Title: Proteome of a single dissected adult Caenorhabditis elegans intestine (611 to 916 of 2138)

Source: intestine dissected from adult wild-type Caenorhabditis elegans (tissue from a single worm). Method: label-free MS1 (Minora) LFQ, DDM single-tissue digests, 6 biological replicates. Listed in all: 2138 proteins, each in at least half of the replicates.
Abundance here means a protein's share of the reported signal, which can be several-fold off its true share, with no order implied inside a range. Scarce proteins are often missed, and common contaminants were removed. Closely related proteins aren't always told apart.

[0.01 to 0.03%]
symbol	name
4D656	Endoplasmic reticulum transmembrane protein
abce-1	ABC transporter, class E
abcf-1	ABC transporter, class F
acdh-11	Acyl-CoA dehydrogenase family member 11
acl-1	Putative 1-acyl-sn-glycerol-3-phosphate acyltransferase acl-1
acl-2	Putative 1-acyl-sn-glycerol-3-phosphate acyltransferase acl-2
acl-7	Dihydroxyacetone phosphate acyltransferase
acox-1.5	Probable acyl-coenzyme A oxidase acox-1.5
acs-19	Acetyl-coenzyme A synthetase
act-2	Actin-2
adah-1	A_deaminase domain-containing protein
adsl-1	Adenylosuccinate lyase
adss-1	Adenylosuccinate synthetase
ahsa-1	Aha1_N domain-containing protein
alh-3	10-formyltetrahydrofolate dehydrogenase
alx-1	Apoptosis-linked gene 2-interacting protein X 1
aly-3	FoP_duplication domain-containing protein
apb-1	AP complex subunit beta
app-1	Xaa-Pro aminopeptidase app-1
aprt-1	Adenine phosphoribosyltransferase
asg-1	Probable ATP synthase subunit g 1, mitochondrial
asna-1	ATPase asna-1
atic-1	Bifunctional purine biosynthesis protein ATIC
B0395.3	Carn_acyltransf domain-containing protein
C03F11.3	Uncharacterized protein C03F11.3
C05D12.3	EGF-like domain-containing protein
C05D2.8	DUF3598 domain-containing protein
C06A6.4	N-acyl-aliphatic-L-amino acid amidohydrolase
C14B9.10	Complex III subunit 9
C18E9.4	NADH dehydrogenase [ubiquinone] 1 beta subcomplex subunit 3
C18E9.5	Conserved domain protein
C24B9.3	VWFA domain-containing protein
C25H3.9	NADH dehydrogenase [ubiquinone] 1 beta subcomplex subunit 5, mitochondrial
C29F3.7	CUB_2 domain-containing protein
C31C9.2	D-3-phosphoglycerate dehydrogenase
C32F10.8	alanine transaminase
C34B2.8	NADH dehydrogenase [ubiquinone] 1 alpha subcomplex subunit 13
C34C12.8	GrpE protein homolog, mitochondrial
C35B1.5	Thioredoxin domain-containing protein
C36A4.4	Probable UDP-N-acetylglucosamine pyrophosphorylase
C49A9.9	FHA domain-containing protein
cand-1	Cullin-associated NEDD8-dissociated protein 1
car-1	Protein LSM14 homolog car-1
ccdc-47	PAT complex subunit CCDC47
cct-7	T-complex protein 1 subunit eta
cdr-6	CaDmium Responsive
CELE_F21D5.1	Phosphoacetylglucosamine mutase
CELE_F21D5.7	Signal recognition particle 54 kDa protein
CELE_F32A11.1	Mitochondrial import inner membrane translocase subunit Tim21
CELE_F33H2.6	TPR_REGION domain-containing protein
CELE_F35E12.10	CUB_2 domain-containing protein
CELE_F37C4.6	Amino_oxidase domain-containing protein
CELE_F38A1.8	SRP54 domain-containing protein
CELE_F42A10.5	Protein CDV3 homolog
CELE_F42A10.6	MD-2-related lipid-recognition domain-containing protein
CELE_F42G8.10	NADH dehydrogenase [ubiquinone] 1 beta subcomplex subunit 11, mitochondrial
CELE_F45H10.2	Cytochrome b-c1 complex subunit 8
CELE_F46H5.7	AMPK1_CBM domain-containing protein
CELE_F53F4.11	Ribosomal L1 domain-containing protein
CELE_F56A11.5	MOSC domain-containing protein
CELE_F56A8.3	Disease resistance R13L4/SHOC-2-like LRR domain-containing protein
CELE_H03A11.2	NLPC_P60 domain-containing protein
CELE_M02H5.8	30S ribosomal protein S15
CELE_R05F9.6	phosphoglucomutase (alpha-D-glucose-1,6-bisphosphate-dependent)
CELE_R05H5.3	Thioredoxin domain-containing protein
CELE_R07E3.1	Pept_C1 domain-containing protein
CELE_R08E3.1	EGF-like domain-containing protein
CELE_R10H10.3	CUB domain-containing protein
CELE_R12E2.13	MIR domain-containing protein
CELE_T08B1.1	MFS domain-containing protein
CELE_T27E9.2	Cytochrome b-c1 complex subunit 6
CELE_T28D6.6	OBG-type G domain-containing protein
CELE_Y32F6A.5	Retinoid-inducible serine carboxypeptidase
CELE_Y37E11AM.3	3-dehydrosphinganine reductase
CELE_Y43F4B.5	Phosphoglucomutase-2
CELE_Y49E10.16	Lipase_3 domain-containing protein
CELE_Y51H1A.3	NADH dehydrogenase [ubiquinone] 1 beta subcomplex subunit 8, mitochondrial
CELE_Y56A3A.19	Acyl carrier protein
CELE_Y63D3A.7	NADH dehydrogenase [ubiquinone] 1 alpha subcomplex subunit 2
CELE_Y71H2AM.11	M20_dimer domain-containing protein
CELE_ZK1055.7	Protein F37C4.5
CELE_ZK1307.8	Glucosidase 2 subunit beta
cgh-1	ATP-dependent RNA helicase cgh-1
chch-3	MICOS complex subunit MIC19
cisd-1	CDGSH iron-sulfur domain-containing protein 2 homologue
cisd-3.2	CDGSH Iron Sulfur Domain protein homolog
clec-150	C-type lectin domain-containing protein
clec-50	C-type LECtin
clec-65	C-type LECtin
clic-1	Clathrin light chain
cnx-1	Calnexin
copd-1	Probable coatomer subunit delta
cope-1	Coatomer subunit epsilon
cox-5b	Cytochrome OXidase assembly protein
cpn-1	CPN-1
cpr-1	Gut-specific cysteine proteinase
cpz-2	cathepsin X
cri-3	Conserved regulator of innate immunity protein 3
ctc-1	Cytochrome c oxidase subunit 1
ctps-1	CTP synthase
cyn-1	Peptidyl-prolyl cis-trans isomerase 1
cyn-3	Peptidyl-prolyl cis-trans isomerase 3
cyp-35c1	CYtochrome P450 family
ddp-1	Mitochondrial import inner membrane translocase subunit Tim8
dhod-1	Dihydroorotate dehydrogenase (quinone), mitochondrial
dhrs-4	Dehydrogenase/reductase SDR family member 4
dhs-18	DeHydrogenases, Short chain
dhs-9	DeHydrogenases, Short chain
dif-1	Protein dif-1
dkc-1	Putative H/ACA ribonucleoprotein complex subunit 4
dnj-12	DNaJ domain (Prokaryotic heat shock protein)
dnj-20	DnaJ homolog dnj-20
dnj-29	J domain-containing protein
dnj-7	J domain-containing protein
dpm-1	Dolichol-phosphate mannosyltransferase subunit 1
dpt-1	Dipeptidyl peptidase 3
drd-5	Dietary restriction down regulated
ech-4	ACB domain-containing protein
ech-5	Enoyl-CoA Hydratase
ech-7	Enoyl-CoA Hydratase
eif-2alpha	Eukaryotic translation initiation factor 2 subunit 1
eif-2gamma	protein-synthesizing GTPase
eif-3.D	Eukaryotic translation initiation factor 3 subunit D
eif-3.E	Eukaryotic translation initiation factor 3 subunit E
eif-3.G	Eukaryotic translation initiation factor 3 subunit G
eif-3.H	Eukaryotic translation initiation factor 3 subunit H
eif-3.I	Eukaryotic translation initiation factor 3 subunit I
eif-3.j	Eukaryotic translation initiation factor 3 30 kDa subunit
eif-3.K	Eukaryotic translation initiation factor 3 subunit K
emc-1	ER membrane protein complex subunit 1
erp-44.1	Thioredoxin domain-containing protein
F07F6.4	Uncharacterized protein F07F6.4
F37H8.5	GILT-like protein F37H8.5
F49C12.11	Translation machinery-associated protein 7 homolog
faah-1	Fatty acid amide hydrolase 1
faah-2	Amidase domain-containing protein
fah-1	Fumarylacetoacetase
far-6	Fatty Acid/Retinol binding protein
fars-1	phenylalanine--tRNA ligase
fat-3	Delta(6)-fatty-acid desaturase fat-3
fbp-1	fructose-bisphosphatase
fkb-1	peptidylprolyl isomerase
fkb-6	peptidylprolyl isomerase
gcsh-1	Glycine cleavage system H protein
gcsh-2	Glycine cleavage system H protein
ges-1	Gut esterase 1
gfi-1	GEI-4 (Four) Interacting protein
gfm-1	Elongation factor G, mitochondrial
gmpr-1	GMP reductase
got-1.2	Aspartate aminotransferase, cytoplasmic
gpdh-2	Probable glycerol-3-phosphate dehydrogenase 2
gpdh-3	Probable glycerol-3-phosphate dehydrogenase, mitochondrial
gpx-2	Glutathione peroxidase 2
gsp-2	Serine/threonine-protein phosphatase PP1-beta
gspd-1	Glucose-6-phosphate 1-dehydrogenase
gst-1	Glutathione S-transferase P
gst-27	Glutathione S-Transferase
gst-7	Probable glutathione S-transferase 7
gyf-1	GYF domain-containing protein gyf-1
hars-1	Histidine--tRNA ligase
hip-1	STI1 domain-containing protein
his-40	Histone H3
hpo-6	CUB_2 domain-containing protein
hprt-1	Hypoxanthine phosphoribosyltransferase
hrg-7	Aspartic protease 10
htz-1	Histone H2A.V
hum-5	Heavy chain, Unconventional Myosin
idh-2	Isocitrate dehydrogenase
idhg-1	Isocitrate dehydrogenase
iff-1	Eukaryotic translation initiation factor 5A-1
iffb-1	Eukaryotic translation initiation factor 5B
ilys-5	lysozyme
imp-2	Intramembrane protease 2
inx-15	Innexin
ipgm-1	2,3-bisphosphoglycerate-independent phosphoglycerate mutase
itx-1	InTestinal NeureXin-like
K02F3.2	Probable calcium-binding mitochondrial carrier K02F3.2
kin-3	Casein kinase II subunit alpha
lam-1	LAMinin related. See also lmb
lam-2	Laminin-like protein lam-2
lbp-3	Fatty acid-binding protein homolog 3
lec-8	Probable galaptin lec-8
letm-1	LETM1 (Leucine zipper, EF-hand, TransMembrane mitochondrial protein) homolog
lipl-5	Lipase lipl-5
lpd-5	NADH dehydrogenase [ubiquinone] iron-sulfur protein 4, mitochondrial
lpd-9	LiPid Depleted
ltah-1.2	Leuk-A4-hydro_C domain-containing protein
lys-7	Lysozyme-like protein 7
mans-2	Mannosyl-oligosaccharide 1,2-alpha-mannosidase mans-2
maph-1.1	Microtubule-associated protein homolog maph-1.1
marb-1	Isochorismatase domain-containing protein
mca-3	Calcium-transporting ATPase
mec-12	Tubulin alpha-3 chain
mec-7	Tubulin beta-1 chain
misc-1	Mitochondrial 2-oxoglutarate/malate carrier protein
mmcm-1	Probable methylmalonyl-CoA mutase, mitochondrial
moma-1	MICOS complex subunit MIC27
mpc-1	Probable mitochondrial pyruvate carrier 1
mpst-3	MercaptoPyruvate SulfurTransferase homolog
mtch-1	MiTochondrial Carrier Homolog
mtrr-1	Methionine synthase reductase
nars-1	Asparagine--tRNA ligase, cytoplasmic
ndua-12	Probable NADH dehydrogenase [ubiquinone] 1 alpha subcomplex subunit 12
ndub-7	NADH dehydrogenase [ubiquinone] 1 beta subcomplex subunit 7
nduf-7	Probable NADH dehydrogenase [ubiquinone] iron-sulfur protein 7, mitochondrial
nhx-2	Na(+)/H(+) exchanger protein 2
nog-1	Nucleolar GTP-binding protein 1
npp-9	Nuclear Pore complex Protein
nrf-5	Nose resistant to fluoxetine protein 5
nrf-6	Nose resistant to fluoxetine protein 6
nspg-13	Nematode Specific Peptide family
nspg-9	Nematode Specific Peptide family
nst-1	Guanine nucleotide-binding protein-like 3 homolog
nuc-1	Deoxyribonuclease-2
nucl-1	Nucleolin homolog 1
nuo-1	NADH dehydrogenase [ubiquinone] flavoprotein 1, mitochondrial
nuo-3	NADH Ubiquinone Oxidoreductase
nuo-6	NADH dehydrogenase [ubiquinone] 1 beta subcomplex subunit 4
ogdh-2	Probable 2-oxoadipate dehydrogenase complex component E1 homolog
pab-2	Polyadenylate-binding protein
paic-1	Probable multifunctional protein ADE2
pars-1	proline--tRNA ligase
pas-1	Proteasome subunit alpha type-6
pas-2	Proteasome subunit alpha type-2
pbs-1	Proteasome subunit beta
pbs-2	Proteasome subunit beta
pbs-4	Proteasome subunit beta type-2
pbs-6	Proteasome subunit beta type-1
pbs-7	Proteasome subunit beta
pcp-1	Putative serine protease pcp-1
perm-2	PERMeable eggshell
pgp-2	p-GlycoProtein related
plp-1	Transcriptional activator plp-1
pmp-2	Peroxisomal Membrane Protein related
pqn-59	Prion-like (glutamine/asparagine-rich) domain bearing protein pqn-59
prdx-3	Probable peroxiredoxin prdx-3
psme-3	ProteaSoME activator subunit
pud-3	5C820
pycr-1	pyrroline-5-carboxylate reductase
pyk-2	Pyruvate kinase
rab-10	Ras-related protein Rab-10
rab-35	RAB family
rab-5	RAB family
rab-6.1	Ras-related protein rab-6.1
rad-23	UV excision repair protein RAD23
ran-1	GTP-binding nuclear protein ran-1
rhr-1	Ammonium_transp domain-containing protein
rmd-2	TPR_REGION domain-containing protein
rml-1	UTP--glucose-1-phosphate uridylyltransferase
rop-1	RNA-binding protein RO60
rpn-11	26S proteasome non-ATPase regulatory subunit 14
rpn-12	26S proteasome non-ATPase regulatory subunit 8
rpn-5	PCI domain-containing protein
rpn-6.1	Probable 26S proteasome regulatory subunit rpn-6.1
rpn-7	26S proteasome non-ATPase regulatory subunit 6
rpn-8	MPN domain-containing protein
rpn-9	26S proteasome non-ATPase regulatory subunit 13
rpt-1	26S proteasome regulatory subunit 7
rpt-2	Probable 26S proteasome regulatory subunit 4
rpt-3	Probable 26S proteasome regulatory subunit 6B
rpt-4	Probable 26S proteasome regulatory subunit 10B
rsp-3	Probable splicing factor, arginine/serine-rich 3
sams-4	Probable S-adenosylmethionine synthase 4
sar-1	Small COPII coat GTPase SAR1
sdhb-1	Succinate dehydrogenase [ubiquinone] iron-sulfur subunit, mitochondrial
sec-11	Signal peptidase complex catalytic subunit SEC11
sec-23	Protein transport protein SEC23
sec-24.1	Yeast SEC homolog
sel-9	Suppressor/enhancer of lin-12 protein 9
selt-1.1	Thioredoxin reductase-like selenoprotein T homolog selt-1.1
sgk-1	Serine/threonine-protein kinase sgk-1
sgt-1	SGTA_dimer domain-containing protein
slc-25a18.1	SLC (SoLute Carrier) homolog
smo-1	Small ubiquitin-related modifier
sod-2	Superoxide dismutase [Mn] 1, mitochondrial
spcs-2	Signal peptidase complex subunit 2
spg-7	AFG3-like protein spg-7
spp-14	Saposin B-type domain-containing protein
sqd-1	Homologous to Drosophila SQD (Squid) protein
srpa-68	Signal recognition particle subunit SRP68
srpa-72	Signal recognition particle subunit SRP72
sti-1	Stress-induced-phosphoprotein 1
sucg-1	Succinate--CoA ligase [GDP-forming] subunit beta, mitochondrial
T03F6.3	Glucosamine-6-phosphate deaminase
T19H12.2	Acidic leucine-rich nuclear phosphoprotein 32-related protein 2
T22D1.3	Inosine-5'-monophosphate dehydrogenase
tba-4	Tubulin alpha chain
tfg-1	Protein tfg-1
tin-13	Mitochondrial import inner membrane translocase subunit tim-13
tmed-10	GOLD domain-containing protein
tmed-4	GOLD domain-containing protein
tomm-40	Mitochondrial import receptor subunit TOM40 homolog
tomm-70	Mitochondrial import receptor subunit tomm-70
tsfm-1	Elongation factor Ts, mitochondrial
tspo-1	TranSlocator PrOtein homolog
ucr-11	Ubiquinol-Cytochrome c oxidoReductase complex
ugt-47	Putative UDP-glucuronosyltransferase ugt-47
umps-1	Uridine 5'-monophosphate synthase
usp-14	Ubiquitin carboxyl-terminal hydrolase 14
usp-5	Ubiquitin carboxyl-terminal hydrolase
vpr-1	Major sperm protein
Y37D8A.2	Putative phospholipase B-like 1
Y43F8C.13	Nucleoside hydrolase
ZC434.8	Probable arginine kinase ZC434.8
ZK686.3	Probable dolichyl-diphosphooligosaccharide--protein glycosyltransferase subunit 3
znf-622	C2H2-type domain-containing protein